== Drosophila melanogaster Glucose-6-phosphate 1-dehydrogenase (G6pd) ==

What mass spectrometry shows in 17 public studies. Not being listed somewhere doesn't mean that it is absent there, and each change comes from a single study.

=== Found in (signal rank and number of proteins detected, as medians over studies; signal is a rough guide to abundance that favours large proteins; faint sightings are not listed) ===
- prepupa	rank 680 of 6900 (1 study)
- S2R+ cells	rank 590 of 4200 (1 study)
- whole body	rank 600 of 3100 (3 studies, 430 to 720)
- testis	rank 900 of 5700 (1 study)
- larva	rank 950 of 5100 (2 studies, 900 to 1000)
- head	rank 1100 of 5300 (3 studies, 980 to 1100)
- preblastoderm embryo extract	rank 930 of 2500 (1 study)
- midgut	rank 870 of 1900 (2 studies, 800 to 940)
- flight muscle	rank 1500 of 2200 (1 study)

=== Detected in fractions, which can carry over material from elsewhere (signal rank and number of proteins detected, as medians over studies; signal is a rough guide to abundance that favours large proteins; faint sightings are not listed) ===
- L2-4 cells, cytoplasm	rank 800 of 3300 (1 study)

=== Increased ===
- Drosophila melanogaster prepupae | Lsp2 knockdown vs control | 1.9× (n=6)

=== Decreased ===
- fat body of third instar Drosophila melanogaster larvae | POLγ exonuclease-deficient mtDNA mutator vs tamas wild-type control | 3.5× (n=4)
- indirect flight muscles of adult Drosophila melanogaster | salm knockdown vs wild type | 1.4× (n=2)
- whole third instar Drosophila melanogaster larvae | POLγ exonuclease-deficient mtDNA mutator vs tamas wild-type control | 2.3× (n=4)

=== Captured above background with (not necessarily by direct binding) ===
- NeutrAvidin pull-downs of biotinylated proteins from fat body of Drosophila melanogaster larvae 6 h after wing imaginal disc ablation | Golgi Mgat2-TurboID vs lacZ without TurboID | 3.1× (n=3)
- NeutrAvidin pull-downs of biotinylated proteins from fat body of Drosophila melanogaster larvae 6 h after wing imaginal disc ablation | cytosolic V5-TurboID vs lacZ without TurboID | 16× (n=3)
- NeutrAvidin pull-downs of biotinylated proteins from fat body of Drosophila melanogaster larvae 0 h after wing imaginal disc ablation | Golgi Mgat2-TurboID vs lacZ without TurboID | 4.6× (n=3)
- NeutrAvidin pull-downs of biotinylated proteins from fat body of Drosophila melanogaster larvae 0 h after wing imaginal disc ablation | cytosolic V5-TurboID vs lacZ without TurboID | 21× (n=3); this study has 2 more such comparisons
- streptavidin pull-downs from testes lysates of Drosophila expressing GFP nanobody-TurboID | Cmb:GFP with GFP nanobody-TurboID vs flies without Cmb:GFP | 2.9× (n=3)

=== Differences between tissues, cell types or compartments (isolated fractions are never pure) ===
- Drosophila melanogaster | jump muscle vs flight muscle | 1.3× lower (n=2)